Arabidopsis thaliana Probable alpha,alpha-trehalose-phosphate synthase [UDP-forming] 9 (TPS9)

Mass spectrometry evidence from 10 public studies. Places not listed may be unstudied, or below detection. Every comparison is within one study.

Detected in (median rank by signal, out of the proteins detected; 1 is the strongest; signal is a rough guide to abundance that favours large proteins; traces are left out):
root	#1600 of 6600 (3 studies, 1400 to 2200)
shoot	#2400 of 6100 (2 studies, 2100 to 2700)
seedling	#3100 of 6200 (4 studies, 2900 to 3700)

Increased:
10 mM KNO3 vs 1 mM KNO3, in Col-0 wild type, in roots of 11-day-old Arabidopsis thaliana seedlings: 5.1-fold (n=4)
10 mM KNO3 vs 1 mM KNO3, in anac mutant, in roots of 11-day-old Arabidopsis thaliana seedlings: 3-fold (n=3)
carbon starvation vs control with carbon, in Arabidopsis thaliana Col-0 plants: 1.7-fold (n=4)
carbon starvation vs control with carbon, in atg5 knockout, in Arabidopsis thaliana plants: 4-fold (n=4)
carbon starvation vs control with carbon, in atg7 knockout, in Arabidopsis thaliana plants: 3.4-fold (n=4)
carbon starvation vs control with carbon, in atg8 nine-gene mutant, in Arabidopsis thaliana plants: 2.7-fold (n=4)

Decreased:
150 mM NaCl for 2 days vs untreated, in Col-0, in seedlings of Arabidopsis thaliana Col-0: 1.6-fold (n=3)
nitrogen starvation vs control with nitrogen, in Arabidopsis thaliana Col-0 plants: 1.7-fold (n=4)
nitrogen starvation vs control with nitrogen, in atg5 knockout, in Arabidopsis thaliana plants: 2.1-fold (n=4)
nitrogen starvation vs control with nitrogen, in atg7 knockout, in Arabidopsis thaliana plants: 2.1-fold (n=4)
nitrogen starvation vs control with nitrogen, in atg8 nine-gene mutant, in Arabidopsis thaliana plants: 2.1-fold (n=4)

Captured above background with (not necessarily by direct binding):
AHA-labelled click enrichment vs no-AHA control, in click-enriched newly synthesized proteins from Arabidopsis thaliana seedlings: 3.2-fold (n=4)